## SM 20:0;O2/18:1

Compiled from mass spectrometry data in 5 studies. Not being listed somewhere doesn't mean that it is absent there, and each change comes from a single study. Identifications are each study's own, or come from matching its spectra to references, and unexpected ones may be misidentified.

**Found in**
* dorsolateral prefrontal cortex (Homo sapiens)	1 study
* ear skin (Mus musculus)	1 study
* liver (Mus musculus)	1 study
* bone marrow-derived macrophages (Mus musculus)	1 study

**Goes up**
* adipose tissue of wild-caught male Mozambique tilapia from Loskop Dam | pansteatitis vs healthy, in males | 2.5-fold (n=9)